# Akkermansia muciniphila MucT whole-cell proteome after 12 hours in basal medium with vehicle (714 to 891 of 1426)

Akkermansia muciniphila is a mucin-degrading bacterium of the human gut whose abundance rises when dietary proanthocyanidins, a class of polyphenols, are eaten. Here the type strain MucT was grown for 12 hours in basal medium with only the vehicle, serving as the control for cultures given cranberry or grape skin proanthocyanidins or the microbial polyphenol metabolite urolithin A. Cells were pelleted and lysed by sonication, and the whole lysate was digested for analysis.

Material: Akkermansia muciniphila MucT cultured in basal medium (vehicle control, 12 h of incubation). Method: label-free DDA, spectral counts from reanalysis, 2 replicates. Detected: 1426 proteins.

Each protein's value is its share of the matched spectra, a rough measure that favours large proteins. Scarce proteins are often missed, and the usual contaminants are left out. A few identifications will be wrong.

| rank | gene | protein name | share (%) |
| --- | --- | --- | --- |
| 714 | CXT95_08580 | Glycosyltransferase RgtA/B/C/D-like domain-containing protein | 0.033 |
| 715 | CXU09_09710 | Dihydrofolate reductase | 0.033 |
| 716 | CXT95_11150 | Uncharacterized protein | 0.033 |
| 717 | CXT95_00320 | Hydrogenase 2 large subunit | 0.033 |
| 718 | CXT95_04360 | Valine--pyruvate transaminase | 0.033 |
| 719 | ddl | D-alanine--D-alanine ligase | 0.033 |
| 720 | CXU09_11885 | Endoribonuclease L-PSP/chorismate mutase-like domain-containing protein | 0.033 |
| 721 | erfK | Putative L,D-transpeptidase ErfK/SrfK | 0.032 |
| 722 | CXT95_01610 | PDZ domain-containing protein | 0.032 |
| 723 | CXT95_05340 | ABC transporter ATP-binding protein | 0.032 |
| 724 | CXU09_00785 | TIGR00282 family metallophosphoesterase | 0.032 |
| 725 | rbfA | Ribosome-binding factor A | 0.032 |
| 726 | CXU09_10100 | ABC transporter | 0.032 |
| 727 | groES | Co-chaperonin GroES | 0.032 |
| 728 | CXU09_06275 | DNA polymerase III delta N-terminal domain-containing protein | 0.032 |
| 729 | CXT95_02055 | Uncharacterized protein | 0.032 |
| 730 | larC | Pyridinium-3,5-bisthiocarboxylic acid mononucleotide nickel insertion protein | 0.032 |
| 731 | trpA | Tryptophan synthase alpha chain | 0.032 |
| 732 | uvrA_1 | UvrABC system protein A | 0.032 |
| 733 | CXT95_04715 | SLA1 homology domain-containing protein | 0.032 |
| 734 | CXT95_04765 | Soluble ligand binding domain-containing protein | 0.032 |
| 735 | CXT95_02115 | Uncharacterized protein | 0.032 |
| 736 | CXT95_07850 | M23 family peptidase | 0.032 |
| 737 | CXU09_02490 | Major facilitator superfamily (MFS) profile domain-containing protein | 0.031 |
| 738 | AMLFYP55_00837 | Endoribonuclease L-PSP | 0.031 |
| 739 | CXT95_09645 | Uncharacterized protein | 0.031 |
| 740 | CXU09_08935 | MBL fold metallo-hydrolase | 0.031 |
| 741 | CXU09_04045 | Beta-galactosidase | 0.031 |
| 742 | CXT95_02575 | Glycosyl transferase family 51 domain-containing protein | 0.031 |
| 743 | CXT95_11135 | Isoprenyl transferase | 0.03 |
| 744 | CXT95_06030 | Lipoprotein | 0.03 |
| 745 | CXT95_03885 | Uncharacterized protein | 0.03 |
| 746 | CXT95_06980 | Thioredoxin-like fold domain-containing protein | 0.03 |
| 747 | CXT95_11460 | Glycosyltransferase | 0.03 |
| 748 | CXT95_08295 | TetR/AcrR family transcriptional regulator | 0.03 |
| 749 | rpsN | Small ribosomal subunit protein uS14 | 0.03 |
| 750 | CXU09_03805 | M23 family peptidase | 0.03 |
| 751 | CXT95_06065 | Low molecular weight phosphotyrosine protein phosphatase | 0.03 |
| 752 | CXT95_07970 | Nucleoside-diphosphate sugar epimerase | 0.03 |
| 753 | CXT95_06110 | FHA domain-containing protein | 0.03 |
| 754 | CXT95_05790 | Radical SAM/SPASM domain-containing protein | 0.03 |
| 755 | CXU09_01365 | DUF374 domain-containing protein | 0.03 |
| 756 | nadK | NAD kinase | 0.03 |
| 757 | CXT95_01790 | Tubulin/FtsZ GTPase domain-containing protein | 0.029 |
| 758 | CXT95_02595 | Excinuclease ABC subunit C | 0.029 |
| 759 | CXT95_11495 | HD domain-containing protein | 0.029 |
| 760 | atpF | ATP synthase subunit b | 0.029 |
| 761 | CXU09_05725 | 1,4-alpha-glucan branching enzyme | 0.029 |
| 762 | CXU22_06825 | Oxaloacetate decarboxylase gamma chain | 0.029 |
| 763 | CXT95_02325 | DNA recombination protein RmuC | 0.029 |
| 764 | CXU09_02530 | TraB/GumN family protein | 0.029 |
| 765 | CXT95_04200 | Uncharacterized protein | 0.029 |
| 766 | ptsP | Phosphoenolpyruvate-protein phosphotransferase | 0.029 |
| 767 | CXT95_04485 | phosphoglycolate phosphatase | 0.028 |
| 768 | CXT95_01705 | Aerotolerance regulator N-terminal domain-containing protein | 0.028 |
| 769 | CXT95_01925 | Uncharacterized protein | 0.028 |
| 770 | mfd | Transcription-repair-coupling factor | 0.028 |
| 771 | CXT95_05420 | Tetratricopeptide repeat protein | 0.028 |
| 772 | CXT95_10695 | Sulfatase-modifying factor enzyme-like domain-containing protein | 0.028 |
| 773 | CXT95_11590 | Dihydrofolate synthase/folylpolyglutamate synthase | 0.028 |
| 774 | ispF | 2-C-methyl-D-erythritol 2,4-cyclodiphosphate synthase | 0.028 |
| 775 | CXT95_03655 | NfeD-like C-terminal domain-containing protein | 0.028 |
| 776 | CXT95_02930 | 23S rRNA (Guanosine(2251)-2'-O)-methyltransferase RlmB | 0.028 |
| 777 | CXT95_02020 | ArsC family transcriptional regulator | 0.028 |
| 778 | CXT95_03155 | STAS domain-containing protein | 0.028 |
| 779 | cysK | cysteine synthase | 0.028 |
| 780 | CXT95_05995 | Uncharacterized protein | 0.028 |
| 781 | rpsF | Small ribosomal subunit protein bS6 | 0.028 |
| 782 | CXT95_04115 | Autotransporter domain-containing protein | 0.028 |
| 783 | CXT95_00300 | Uncharacterized protein | 0.028 |
| 784 | CXT95_05120 | Glycine zipper 2TM domain-containing protein | 0.027 |
| 785 | AMLFYP55_01731 | O-GlcNAcase | 0.027 |
| 786 | CXU09_05410 | HlyC/CorC family transporter | 0.027 |
| 787 | CXT95_04625 | LPS-assembly protein LptD | 0.027 |
| 788 | CXT95_01455 | Uncharacterized protein | 0.027 |
| 789 | rplD | Large ribosomal subunit protein uL4 | 0.027 |
| 790 | CXU09_03690 | Uncharacterized protein | 0.027 |
| 791 | CXT95_03640 | D-alanyl-D-alanine dipeptidase | 0.027 |
| 792 | rplY | Large ribosomal subunit protein bL25 | 0.027 |
| 793 | CXT95_09655 | Secreted protein | 0.027 |
| 794 | CXT95_04520 | Uncharacterized protein | 0.027 |
| 795 | CXT95_08195 | Alkaline phosphatase family protein | 0.027 |
| 796 | CXU09_06990 | Haloacid dehalogenase-like hydrolase | 0.027 |
| 797 | CXT95_01815 | ABC transporter ATP-binding protein | 0.027 |
| 798 | CXU09_03370 | ABC transporter permease | 0.027 |
| 799 | CXT95_00465 | L-fucose mutarotase | 0.027 |
| 800 | CXT95_02555 | Mannose-6-phosphate isomerase | 0.027 |
| 801 | CXT95_08830 | DUF177 domain-containing protein | 0.027 |
| 802 | CXU09_05845 | Delta-aminolevulinic acid dehydratase | 0.026 |
| 803 | CXU09_04965 | Aspartyl protease | 0.026 |
| 804 | rpsP | Small ribosomal subunit protein bS16 | 0.026 |
| 805 | CXT95_06950 | Autotransporter domain-containing protein | 0.026 |
| 806 | CXT95_11410 | PA14 domain-containing protein | 0.026 |
| 807 | CXT95_10315 | Metallophosphoesterase | 0.026 |
| 808 | nrdR | Transcriptional repressor NrdR | 0.025 |
| 809 | CXT95_05935 | Glycosyltransferase | 0.025 |
| 810 | CXU09_04525 | L,D-TPase catalytic domain-containing protein | 0.025 |
| 811 | def | Peptide deformylase | 0.025 |
| 812 | fabG | 3-oxoacyl-[acyl-carrier-protein] reductase | 0.025 |
| 813 | CXT95_09755 | Thioredoxin domain-containing protein | 0.025 |
| 814 | AMLFYP55_00538 | Polymer-forming cytoskeletal | 0.025 |
| 815 | CXT95_06335 | OmpA family protein | 0.025 |
| 816 | CXU09_05330 | AsnC family transcriptional regulator | 0.025 |
| 817 | rpsO | Small ribosomal subunit protein uS15 | 0.025 |
| 818 | CXT95_10640 | cysteine-S-conjugate beta-lyase | 0.025 |
| 819 | proC | Pyrroline-5-carboxylate reductase | 0.025 |
| 820 | mraZ | Transcriptional regulator MraZ | 0.025 |
| 821 | CXT95_00830 | SGNH hydrolase-type esterase domain-containing protein | 0.025 |
| 822 | CXU09_04980 | Uncharacterized protein | 0.025 |
| 823 | uvrA_2 | UvrABC system protein A | 0.025 |
| 824 | CXT95_07620 | ATP synthase subunit delta | 0.025 |
| 825 | CXT95_05820 | FAD dependent oxidoreductase domain-containing protein | 0.025 |
| 826 | CXT95_05290 | Lrp/AsnC family transcriptional regulator | 0.025 |
| 827 | CXT95_00110 | chitinase | 0.025 |
| 828 | CXT95_11125 | Putative pre-16S rRNA nuclease | 0.025 |
| 829 | CXT95_06390 | ABC transporter ATP-binding protein | 0.024 |
| 830 | CXU09_06590 | Glycosyltransferase family 9 protein | 0.024 |
| 831 | CXT95_03435 | HTH gntR-type domain-containing protein | 0.024 |
| 832 | clpP | ATP-dependent Clp protease proteolytic subunit | 0.024 |
| 833 | CXT95_04155 | Uncharacterized protein | 0.024 |
| 834 | CXU09_07805 | Oxidoreductase | 0.024 |
| 835 | CXT95_11370 | Ferredoxin | 0.024 |
| 836 | dnaJ | Chaperone protein DnaJ | 0.024 |
| 837 | rsmH | Ribosomal RNA small subunit methyltransferase H | 0.023 |
| 838 | aroB | 3-dehydroquinate synthase | 0.023 |
| 839 | purE | N5-carboxyaminoimidazole ribonucleotide mutase | 0.023 |
| 840 | CXT95_03685 | 50S ribosomal protein L11 methyltransferase | 0.023 |
| 841 | CXT95_04940 | Uncharacterized protein | 0.023 |
| 842 | aroC | Chorismate synthase | 0.023 |
| 843 | CXT95_09745 | Uncharacterized protein | 0.023 |
| 844 | CXU09_04235 | Phospholipid/glycerol acyltransferase domain-containing protein | 0.023 |
| 845 | CXU09_01745 | Methylated-DNA--protein-cysteine methyltransferase | 0.023 |
| 846 | miaB | tRNA-2-methylthio-N(6)-dimethylallyladenosine synthase | 0.023 |
| 847 | rpmI | Large ribosomal subunit protein bL35 | 0.023 |
| 848 | hypB | Hydrogenase accessory protein HypB | 0.023 |
| 849 | CXT95_02890 | FAD-dependent oxidoreductase | 0.023 |
| 850 | metX | Homoserine O-acetyltransferase | 0.023 |
| 851 | CXT95_04900 | 8-amino-7-oxononanoate synthase | 0.023 |
| 852 | rnhB | Ribonuclease HII | 0.023 |
| 853 | CXT95_01250 | Zinc ABC transporter substrate-binding protein | 0.023 |
| 854 | CXU09_00100 | ABC transporter ATP-binding protein | 0.023 |
| 855 | CXT95_05555 | Metal-dependent hydrolase | 0.023 |
| 856 | CXT95_02165 | Single-stranded DNA-binding protein | 0.023 |
| 857 | CXU09_05605 | Oxidoreductase | 0.023 |
| 858 | CXT95_07310 | Arylsulfatase | 0.022 |
| 859 | CXT95_03875 | Glycosyltransferase 2-like domain-containing protein | 0.022 |
| 860 | CXU09_11660 | ATP-dependent DNA helicase RecQ | 0.022 |
| 861 | rfbA | Glucose-1-phosphate thymidylyltransferase | 0.022 |
| 862 | CXT95_11885 | histidine kinase | 0.022 |
| 863 | CXT95_11315 | Diacylglycerol glucosyltransferase N-terminal domain-containing protein | 0.022 |
| 864 | CXU22_06510 | Arylsulfatase | 0.022 |
| 865 | CXU09_07000 | Organic solvent tolerance-like N-terminal domain-containing protein | 0.022 |
| 866 | AMLFYP55_00498 | Tetratricopeptide repeat protein | 0.022 |
| 867 | CXT95_04895 | DUF4190 domain-containing protein | 0.022 |
| 868 | nadC | Probable nicotinate-nucleotide pyrophosphorylase [carboxylating] | 0.022 |
| 869 | CXU09_04225 | Prephenate dehydrogenase/arogenate dehydrogenase family protein | 0.022 |
| 870 | CXT95_00600 | non-specific protein-tyrosine kinase | 0.022 |
| 871 | CXU22_05875 | Mucin desulfatase | 0.022 |
| 872 | rimO | Ribosomal protein uS12 methylthiotransferase RimO | 0.022 |
| 873 | tsaD | tRNA N6-adenosine threonylcarbamoyltransferase | 0.022 |
| 874 | secY | Protein translocase subunit SecY | 0.022 |
| 875 | nuoD | NADH-quinone oxidoreductase subunit D | 0.022 |
| 876 | CXU09_07560 | Replication-associated recombination protein A | 0.022 |
| 877 | CXT95_09295 | Rubrerythrin | 0.022 |
| 878 | CXT95_08745 | Uncharacterized protein | 0.022 |
| 879 | CXT95_03090 | DNA-binding response regulator | 0.022 |
| 880 | CXU09_10590 | Copper-translocating P-type ATPase | 0.022 |
| 881 | CXU22_05745 | Pseudouridine synthase | 0.022 |
| 882 | CXU09_02140 | YicC family protein | 0.021 |
| 883 | asd | Aspartate-semialdehyde dehydrogenase | 0.021 |
| 884 | CXT95_10715 | Uncharacterized protein | 0.021 |
| 885 | trpB_1 | Tryptophan synthase beta chain | 0.021 |
| 886 | CXT95_11750 | DUF1009 domain-containing protein | 0.021 |
| 887 | CXT95_11445 | DJ-1 family protein | 0.021 |
| 888 | pyrC | Dihydroorotase | 0.021 |
| 889 | atpC | ATP synthase epsilon chain | 0.02 |
| 890 | CXT95_06645 | Glycosyltransferase subfamily 4-like N-terminal domain-containing protein | 0.02 |
| 891 | CXU09_09050 | site-specific DNA-methyltransferase (adenine-specific) | 0.02 |